# Zymomonas mobilis ZMO0999, Threonylcarbamoyl-AMP synthase

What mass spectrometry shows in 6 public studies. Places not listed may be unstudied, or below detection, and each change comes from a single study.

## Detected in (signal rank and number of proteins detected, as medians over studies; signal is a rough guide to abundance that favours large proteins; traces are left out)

• cultured cells [rank 950 of 1500 (6 studies, 490 to 1000)]

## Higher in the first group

• cellobiose-adapted growth vs glucose growth [extracellular fraction (culture supernatant) of Zymomonas mobilis ZM4 expressing Caulobacter crescentus glycosyl hydrolase GH3]: 1.7× (n=3)

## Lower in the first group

• ammonium-limited shift to N2 fixation (2 h) vs ammonium-replete control at 2 h [anaerobic minimal-medium cultures of Zymomonas mobilis ZM4 grown on glucose]: 1.6× (n=2)
• 6 h vs first sample during ammonium-limited shift to N2 fixation [anaerobic minimal-medium cultures of Zymomonas mobilis ZM4 grown on glucose]: 1.8× (n=3)